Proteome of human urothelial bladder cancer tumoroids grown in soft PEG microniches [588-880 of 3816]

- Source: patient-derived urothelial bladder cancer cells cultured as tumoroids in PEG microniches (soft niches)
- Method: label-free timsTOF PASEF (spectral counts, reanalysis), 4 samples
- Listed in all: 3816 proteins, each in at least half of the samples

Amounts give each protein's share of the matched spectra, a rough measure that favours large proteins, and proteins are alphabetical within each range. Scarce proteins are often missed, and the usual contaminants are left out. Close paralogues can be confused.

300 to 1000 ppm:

| gene | protein id | description |
| --- | --- | --- |
| ABCF2 | Q9UG63 | ATP-binding cassette sub-family F member 2 |
| ABHD12 | Q8N2K0 | Lysophosphatidylserine lipase ABHD12 |
| ACADM | P11310 | Medium-chain specific acyl-CoA dehydrogenase, mitochondrial |
| ACO1 | P21399 | Cytoplasmic aconitate hydratase |
| ACOT9 | Q9Y305 | Acyl-coenzyme A thioesterase 9, mitochondrial |
| ACTR1A | P61163 | Alpha-centractin |
| AGL | P35573 | Glycogen debranching enzyme |
| AGR2 | O95994 | Anterior gradient protein 2 homolog |
| ALDH1A1 | P00352 | Aldehyde dehydrogenase 1A1 |
| ALDH3A2 | P51648 | Aldehyde dehydrogenase family 3 member A2 |
| ALDOC | P09972 | Fructose-bisphosphate aldolase C |
| ANLN | Q9NQW6 | Anillin |
| ANXA11 | P50995 | Annexin A11 |
| ANXA8 | P13928 | Annexin A8 |
| AP3B1 | O00203 | AP-3 complex subunit beta-1 |
| APEH | P13798 | Acylamino-acid-releasing enzyme |
| APOL2 | Q9BQE5 | Apolipoprotein L2 |
| ARF3 | P61204 | ADP-ribosylation factor 3 |
| ARFGEF2 | Q9Y6D5 | Brefeldin A-inhibited guanine nucleotide-exchange protein 2 |
| ARHGEF1 | Q92888 | Rho guanine nucleotide exchange factor 1 |
| ARL8B | Q9NVJ2 | ADP-ribosylation factor-like protein 8B |
| ATP5F1C | P36542 | ATP synthase F(1) complex subunit gamma, mitochondrial |
| ATP5PD | O75947 | ATP synthase peripheral stalk subunit d, mitochondrial |
| ATP5PO | P48047 | ATP synthase peripheral stalk subunit OSCP, mitochondrial |
| ATP6V1A | P38606 | V-type proton ATPase catalytic subunit A |
| ATP6V1B2 | P21281 | V-type proton ATPase subunit B, brain isoform |
| BAG3 | O95817 | BAG family molecular chaperone regulator 3 |
| BAG6 | P46379 | Large proline-rich protein BAG6 |
| BANF1 | O75531 | Barrier-to-autointegration factor |
| BCAT2 | O15382 | Branched-chain-amino-acid aminotransferase, mitochondrial |
| BLVRB | P30043 | Flavin reductase (NADPH) |
| BRIX1 | Q8TDN6 | Ribosome biogenesis protein BRX1 homolog |
| BZW1 | Q7L1Q6 | eIF5-mimic protein 2 |
| C1QBP | Q07021 | Complement component 1 Q subcomponent-binding protein, mitochondrial |
| CAPG | P40121 | Macrophage-capping protein |
| CAPN2 | P17655 | Calpain-2 catalytic subunit |
| CAPZB | P47756 | F-actin-capping protein subunit beta |
| CAT | P04040 | Catalase |
| CCDC47 | Q96A33 | PAT complex subunit CCDC47 |
| CD36 | P16671 | Platelet glycoprotein 4 |
| CDC37 | Q16543 | Hsp90 co-chaperone Cdc37 |
| CDC5L | Q99459 | Cell division cycle 5-like protein |
| CDK1 | P06493 | Cyclin-dependent kinase 1 |
| CEBPZ | Q03701 | CCAAT/enhancer-binding protein zeta |
| CKB | P12277 | Creatine kinase B-type |
| CLPTM1 | O96005 | Putative lipid scramblase CLPTM1 |
| CMAS | Q8NFW8 | N-acylneuraminate cytidylyltransferase |
| CMPK1 | P30085 | UMP-CMP kinase |
| CNOT3 | O75175 | CCR4-NOT transcription complex subunit 3 |
| CNPY2 | Q9Y2B0 | Protein canopy homolog 2 |
| COPG1 | Q9Y678 | Coatomer subunit gamma-1 |
| COPG2 | Q9UBF2 | Coatomer subunit gamma-2 |
| COPS2 | P61201 | COP9 signalosome complex subunit 2 |
| CORO1C | Q9ULV4 | Coronin-1C |
| COX4I1 | P13073 | Cytochrome c oxidase subunit 4 isoform 1, mitochondrial |
| CPNE3 | O75131 | Copine-3 |
| CPT1A | P50416 | Carnitine O-palmitoyltransferase 1, liver isoform |
| CPT2 | P23786 | Carnitine O-palmitoyltransferase 2, mitochondrial |
| CSNK1A1 | P48729 | Casein kinase I isoform alpha |
| CSTB | P04080 | Cystatin-B |
| CTNNB1 | P35222 | Catenin beta-1 |
| CYB5R1 | Q9UHQ9 | NADH-cytochrome b5 reductase 1 |
| DBNL | Q9UJU6 | Drebrin-like protein |
| DCTN2 | Q13561 | Dynactin subunit 2 |
| DDOST | P39656 | Dolichyl-diphosphooligosaccharide--protein glycosyltransferase 48 kDa subunit |
| DDX19A | Q9NUU7 | ATP-dependent RNA helicase DDX19A |
| DDX23 | Q9BUQ8 | Probable ATP-dependent RNA helicase DDX23 |
| DDX27 | Q96GQ7 | Probable ATP-dependent RNA helicase DDX27 |
| DDX42 | Q86XP3 | ATP-dependent RNA helicase DDX42 |
| DHRS9 | Q9BPW9 | Dehydrogenase/reductase SDR family member 9 |
| DIP2B | Q9P265 | Disco-interacting protein 2 homolog B |
| DIS3 | Q9Y2L1 | Exosome complex exonuclease RRP44 |
| DLST | P36957 | Dihydrolipoyllysine-residue succinyltransferase component of 2-oxoglutarate dehydrogenase complex, mitochondrial |
| DNAJC7 | Q99615 | DnaJ homolog subfamily C member 7 |
| DYNC1LI2 | O43237 | Cytoplasmic dynein 1 light intermediate chain 2 |
| EEF1A1 | P68104 | Elongation factor 1-alpha 1 |
| EHD4 | Q9H223 | EH domain-containing protein 4 |
| EIF3D | O15371 | Eukaryotic translation initiation factor 3 subunit D |
| EIF3H | O15372 | Eukaryotic translation initiation factor 3 subunit H |
| EIF3M | Q7L2H7 | Eukaryotic translation initiation factor 3 subunit M |
| EIF5 | P55010 | Eukaryotic translation initiation factor 5 |
| ELAVL1 | Q15717 | ELAV-like protein 1 |
| EML4 | Q9HC35 | Echinoderm microtubule-associated protein-like 4 |
| ENAH | Q8N8S7 | Protein enabled homolog |
| EPHA2 | P29317 | Ephrin type-A receptor 2 |
| ERP29 | P30040 | Endoplasmic reticulum resident protein 29 |
| ERP44 | Q9BS26 | Endoplasmic reticulum resident protein 44 |
| EXOC4 | Q96A65 | Exocyst complex component 4 |
| FAM120A | Q9NZB2 | Constitutive coactivator of PPAR-gamma-like protein 1 |
| FAM162A | Q96A26 | Protein FAM162A |
| FAM83H | Q6ZRV2 | Protein FAM83H |
| FARSB | Q9NSD9 | Phenylalanine--tRNA ligase beta subunit |
| FLII | Q13045 | Protein flightless-1 homolog |
| FTSJ3 | Q8IY81 | pre-rRNA 2'-O-ribose RNA methyltransferase FTSJ3 |
| FXR1 | P51114 | RNA-binding protein FXR1 |
| GBE1 | Q04446 | 1,4-alpha-glucan-branching enzyme |
| GBF1 | Q92538 | Golgi-specific brefeldin A-resistance guanine nucleotide exchange factor 1 |
| GFM1 | Q96RP9 | Elongation factor G, mitochondrial |
| GNL3 | Q9BVP2 | Guanine nucleotide-binding protein-like 3 |
| GOLGA2 | Q08379 | Golgin subfamily A member 2 |
| GSPT1 | P15170 | Eukaryotic peptide chain release factor GTP-binding subunit ERF3A |
| GSTP1 | P09211 | Glutathione S-transferase P |
| H1-4 | P10412 | Histone H1.4 |
| H1-5 | P16401 | Histone H1.5 |
| H2BC11 | P06899 | Histone H2B type 1-J |
| HARS1 | P12081 | Histidine--tRNA ligase, cytoplasmic |
| HDGF | P51858 | Hepatoma-derived growth factor |
| HINT1 | P49773 | Adenosine 5'-monophosphoramidase HINT1 |
| HK2 | P52789 | Hexokinase-2 |
| HNRNPC | P07910 | Heterogeneous nuclear ribonucleoproteins C1/C2 |
| HNRNPH3 | P31942 | Heterogeneous nuclear ribonucleoprotein H3 |
| HP1BP3 | Q5SSJ5 | Heterochromatin protein 1-binding protein 3 |
| HSD17B10 | Q99714 | 3-hydroxyacyl-CoA dehydrogenase type-2 |
| HSD17B12 | Q53GQ0 | Very-long-chain 3-oxoacyl-CoA reductase |
| HSDL2 | Q6YN16 | Hydroxysteroid dehydrogenase-like protein 2 |
| IDH2 | P48735 | Isocitrate dehydrogenase [NADP], mitochondrial |
| IDH3A | P50213 | Isocitrate dehydrogenase [NAD] subunit alpha, mitochondrial |
| ILF2 | Q12905 | Interleukin enhancer-binding factor 2 |
| ITGB1 | P05556 | Integrin beta-1 |
| KIAA1217 | Q5T5P2 | Sickle tail protein homolog |
| LAP3 | P28838 | Cytosol aminopeptidase |
| LARP1 | Q6PKG0 | La-related protein 1 |
| LRPAP1 | P30533 | Alpha-2-macroglobulin receptor-associated protein |
| LRRC47 | Q8N1G4 | Leucine-rich repeat-containing protein 47 |
| MAOA | P21397 | Amine oxidase [flavin-containing] A |
| MAPK1 | P28482 | Mitogen-activated protein kinase 1 |
| MAT2A | P31153 | S-adenosylmethionine synthase isoform type-2 |
| MCCC1 | Q96RQ3 | Methylcrotonoyl-CoA carboxylase subunit alpha, mitochondrial |
| MCCC2 | Q9HCC0 | Methylcrotonoyl-CoA carboxylase beta chain, mitochondrial |
| MDH1 | P40925 | Malate dehydrogenase, cytoplasmic |
| ME2 | P23368 | NAD-dependent malic enzyme, mitochondrial |
| MICALL1 | Q8N3F8 | MICAL-like protein 1 |
| MRPS22 | P82650 | Small ribosomal subunit protein mS22 |
| MYL6 | P60660 | Myosin light polypeptide 6 |
| MYO1C | O00159 | Unconventional myosin-Ic |
| NAA25 | Q14CX7 | N-alpha-acetyltransferase 25, NatB auxiliary subunit |
| NADSYN1 | Q6IA69 | Glutamine-dependent NAD(+) synthetase |
| NAPA | P54920 | Alpha-soluble NSF attachment protein |
| NCBP1 | Q09161 | Nuclear cap-binding protein subunit 1 |
| NDUFS2 | O75306 | NADH dehydrogenase [ubiquinone] iron-sulfur protein 2, mitochondrial |
| NIT2 | Q9NQR4 | Omega-amidase NIT2 |
| NME1 | P15531 | Nucleoside diphosphate kinase A |
| NMT1 | P30419 | Glycylpeptide N-tetradecanoyltransferase 1 |
| NQO1 | P15559 | NAD(P)H dehydrogenase [quinone] 1 |
| NUDT21 | O43809 | Cleavage and polyadenylation specificity factor subunit 5 |
| NUDT5 | Q9UKK9 | ADP-sugar pyrophosphatase |
| NUP153 | P49790 | Nuclear pore complex protein Nup153 |
| NUP188 | Q5SRE5 | Nucleoporin NUP188 |
| NUP210 | Q8TEM1 | Nuclear pore membrane glycoprotein 210 |
| OGFR | Q9NZT2 | Opioid growth factor receptor |
| OLA1 | Q9NTK5 | Obg-like ATPase 1 |
| OSBP | P22059 | Oxysterol-binding protein 1 |
| OSBPL8 | Q9BZF1 | Oxysterol-binding protein-related protein 8 |
| OTUB1 | Q96FW1 | Ubiquitin thioesterase OTUB1 |
| P4HA2 | O15460 | Prolyl 4-hydroxylase subunit alpha-2 |
| PAICS | P22234 | Bifunctional phosphoribosylaminoimidazole carboxylase/phosphoribosylaminoimidazole succinocarboxamide synthetase |
| PAK2 | Q13177 | Serine/threonine-protein kinase PAK 2 |
| PAPOLA | P51003 | Poly(A) polymerase alpha |
| PARK7 | Q99497 | Parkinson disease protein 7 |
| PCBP1 | Q15365 | Poly(rC)-binding protein 1 |
| PCK2 | Q16822 | Phosphoenolpyruvate carboxykinase [GTP], mitochondrial |
| PCMT1 | P22061 | Protein-L-isoaspartate(D-aspartate) O-methyltransferase |
| PCNA | P12004 | Proliferating cell nuclear antigen |
| PCYOX1 | Q9UHG3 | Prenylcysteine oxidase 1 |
| PDHB | P11177 | Pyruvate dehydrogenase E1 component subunit beta, mitochondrial |
| PDIA6 | Q15084 | Protein disulfide-isomerase A6 |
| PDLIM7 | Q9NR12 | PDZ and LIM domain protein 7 |
| PDS5A | Q29RF7 | Sister chromatid cohesion protein PDS5 homolog A |
| PEBP1 | P30086 | Phosphatidylethanolamine-binding protein 1 |
| PHB2 | Q99623 | Prohibitin-2 |
| PKN2 | Q16513 | Serine/threonine-protein kinase N2 |
| PKP3 | Q9Y446 | Plakophilin-3 |
| PLIN2 | Q99541 | Perilipin-2 |
| PLIN3 | O60664 | Perilipin-3 |
| PLOD1 | Q02809 | Procollagen-lysine,2-oxoglutarate 5-dioxygenase 1 |
| PMPCA | Q10713 | Mitochondrial-processing peptidase subunit alpha |
| PNP | P00491 | Purine nucleoside phosphorylase |
| POLR2A | P24928 | DNA-directed RNA polymerase II subunit RPB1 |
| PPP1CA | P62136 | Serine/threonine-protein phosphatase PP1-alpha catalytic subunit |
| PPP1R12A | O14974 | Protein phosphatase 1 regulatory subunit 12A |
| PPP2R1A | P30153 | Serine/threonine-protein phosphatase 2A 65 kDa regulatory subunit A alpha isoform |
| PPP2R2A | P63151 | Serine/threonine-protein phosphatase 2A 55 kDa regulatory subunit B alpha isoform |
| PPP5C | P53041 | Serine/threonine-protein phosphatase 5 |
| PRDX4 | Q13162 | Peroxiredoxin-4 |
| PRDX5 | P30044 | Peroxiredoxin-5, mitochondrial |
| PRMT1 | Q99873 | Protein arginine N-methyltransferase 1 |
| PRMT5 | O14744 | Protein arginine N-methyltransferase 5 |
| PRPF31 | Q8WWY3 | U4/U6 small nuclear ribonucleoprotein Prp31 |
| PRRC2C | Q9Y520 | Protein PRRC2C |
| PSMA2 | P25787 | Proteasome subunit alpha type-2 |
| PSMA7 | O14818 | Proteasome subunit alpha type-7 |
| PSMB5 | P28074 | Proteasome subunit beta type-5 |
| PSMD5 | Q16401 | 26S proteasome non-ATPase regulatory subunit 5 |
| PSMD7 | P51665 | 26S proteasome non-ATPase regulatory subunit 7 |
| PSME2 | Q9UL46 | Proteasome activator complex subunit 2 |
| PTMA | P06454 | Prothymosin alpha |
| PUF60 | Q9UHX1 | Poly(U)-binding-splicing factor PUF60 |
| RAB11B | Q15907 | Ras-related protein Rab-11B |
| RAB2A | P61019 | Ras-related protein Rab-2A |
| RACK1 | P63244 | Small ribosomal subunit protein RACK1 |
| RAD50 | Q92878 | DNA repair protein RAD50 |
| RAN | P62826 | GTP-binding nuclear protein Ran |
| RANGAP1 | P46060 | Ran GTPase-activating protein 1 |
| RBBP7 | Q16576 | Histone-binding protein RBBP7 |
| RBM12 | Q9NTZ6 | RNA-binding protein 12 |
| RBM28 | Q9NW13 | RNA-binding protein 28 |
| RBM39 | Q14498 | RNA-binding protein 39 |
| RBM4 | Q9BWF3 | RNA-binding protein 4 |
| RCC1 | P18754 | Regulator of chromosome condensation |
| RCC2 | Q9P258 | Protein RCC2 |
| RCN1 | Q15293 | Reticulocalbin-1 |
| RDX | P35241 | Radixin |
| RO60 | P10155 | RNA-binding protein RO60 |
| RPL10 | P27635 | Large ribosomal subunit protein uL16 |
| RPL13 | P26373 | Large ribosomal subunit protein eL13 |
| RPL18 | Q07020 | Large ribosomal subunit protein eL18 |
| RPL19 | P84098 | Large ribosomal subunit protein eL19 |
| RPL23 | P62829 | Large ribosomal subunit protein uL14 |
| RPL23A | P62750 | Large ribosomal subunit protein uL23 |
| RPL27 | P61353 | Large ribosomal subunit protein eL27 |
| RPL5 | P46777 | Large ribosomal subunit protein uL18 |
| RPL8 | P62917 | Large ribosomal subunit protein uL2 |
| RPRD1B | Q9NQG5 | Regulation of nuclear pre-mRNA domain-containing protein 1B |
| RPS10 | P46783 | Small ribosomal subunit protein eS10 |
| RPS13 | P62277 | Small ribosomal subunit protein uS15 |
| RPS14 | P62263 | Small ribosomal subunit protein uS11 |
| RPS16 | P62249 | Small ribosomal subunit protein uS9 |
| RPS17 | P08708 | Small ribosomal subunit protein eS17 |
| RPS18 | P62269 | Small ribosomal subunit protein uS13 |
| RPS5 | P46782 | Small ribosomal subunit protein uS7 |
| RPS6 | P62753 | Small ribosomal subunit protein eS6 |
| RPS6KA3 | P51812 | Ribosomal protein S6 kinase alpha-3 |
| RRP1B | Q14684 | Ribosomal RNA processing protein 1 homolog B |
| SACM1L | Q9NTJ5 | Phosphatidylinositol-3-phosphatase SAC1 |
| SARS1 | P49591 | Serine--tRNA ligase, cytoplasmic |
| SART1 | O43290 | U4/U6.U5 tri-snRNP-associated protein 1 |
| SCFD1 | Q8WVM8 | Sec1 family domain-containing protein 1 |
| SDF4 | Q9BRK5 | 45 kDa calcium-binding protein |
| SEC16A | O15027 | Protein transport protein Sec16A |
| SEC23A | Q15436 | Protein transport protein Sec23A |
| SEC23B | Q15437 | Protein transport protein Sec23B |
| SEC23IP | Q9Y6Y8 | SEC23-interacting protein |
| SEC63 | Q9UGP8 | Translocation protein SEC63 homolog |
| SEPTIN2 | Q15019 | Septin-2 |
| SF3A3 | Q12874 | Splicing factor 3A subunit 3 |
| SLC12A2 | P55011 | Solute carrier family 12 member 2 |
| SLC25A12 | O75746 | Electrogenic aspartate/glutamate antiporter SLC25A12, mitochondrial |
| SMARCA4 | P51532 | SWI/SNF-related matrix-associated actin-dependent regulator of chromatin subfamily A member 4 |
| SMC1A | Q14683 | Structural maintenance of chromosomes protein 1A |
| SMC2 | O95347 | Structural maintenance of chromosomes protein 2 |
| SMC3 | Q9UQE7 | Structural maintenance of chromosomes protein 3 |
| SNRPB2 | P08579 | U2 small nuclear ribonucleoprotein B'' |
| SORD | Q00796 | Sorbitol dehydrogenase |
| SRC | P12931 | Proto-oncogene tyrosine-protein kinase Src |
| SRP72 | O76094 | Signal recognition particle subunit SRP72 |
| SRSF1 | Q07955 | Serine/arginine-rich splicing factor 1 |
| SRSF9 | Q13242 | Serine/arginine-rich splicing factor 9 |
| STOML2 | Q9UJZ1 | Stomatin-like protein 2, mitochondrial |
| STT3B | Q8TCJ2 | Dolichyl-diphosphooligosaccharide--protein glycosyltransferase subunit STT3B |
| TALDO1 | P37837 | Transaldolase |
| TBCA | O75347 | Tubulin-specific chaperone A |
| TES | Q9UGI8 | Testin |
| TFAM | Q00059 | Transcription factor A, mitochondrial |
| THOC2 | Q8NI27 | THO complex subunit 2 |
| TJP1 | Q07157 | Tight junction protein 1 |
| TMTC3 | Q6ZXV5 | Protein O-mannosyl-transferase TMTC3 |
| TNFAIP2 | Q03169 | Tumor necrosis factor alpha-induced protein 2 |
| TNPO1 | Q92973 | Transportin-1 |
| TOMM70 | O94826 | Mitochondrial import receptor subunit TOM70 |
| TOP2B | Q02880 | DNA topoisomerase 2-beta |
| TOR1AIP1 | Q5JTV8 | Torsin-1A-interacting protein 1 |
| TPD52L2 | O43399 | Tumor protein D54 |
| TPM3 | P06753 | Tropomyosin alpha-3 chain |
| TPP2 | P29144 | Tripeptidyl-peptidase 2 |
| TRIM16 | O95361 | Tripartite motif-containing protein 16 |
| TRMT6 | Q9UJA5 | tRNA (adenine(58)-N(1))-methyltransferase non-catalytic subunit TRM6 |
| TTLL12 | Q14166 | Tubulin--tyrosine ligase-like protein 12 |
| TUBB4B | P68371 | Tubulin beta-4B chain |
| TWF2 | Q6IBS0 | Twinfilin-2 |
| TXNL1 | O43396 | Thioredoxin-like protein 1 |
| UBAP2L | Q14157 | Ubiquitin-associated protein 2-like |
| UBTF | P17480 | Nucleolar transcription factor 1 |
| UGT1A6 | P19224 | UDP-glucuronosyltransferase 1A6 |
| UNC45A | Q9H3U1 | Protein unc-45 homolog A |
| USP9X | Q93008 | Ubiquitin carboxyl-terminal hydrolase 9X |
| VAPB | O95292 | Vesicle-associated membrane protein-associated protein B/C |
| VASP | P50552 | Vasodilator-stimulated phosphoprotein |
| VAT1 | Q99536 | Synaptic vesicle membrane protein VAT-1 homolog |
| VDAC2 | P45880 | Non-selective voltage-gated ion channel VDAC2 |
| VPS26A | O75436 | Vacuolar protein sorting-associated protein 26A |
| YARS1 | P54577 | Tyrosine--tRNA ligase, cytoplasmic |
| YBX1 | P67809 | Y-box-binding protein 1 |
| ZMPSTE24 | O75844 | CAAX prenyl protease 1 homolog |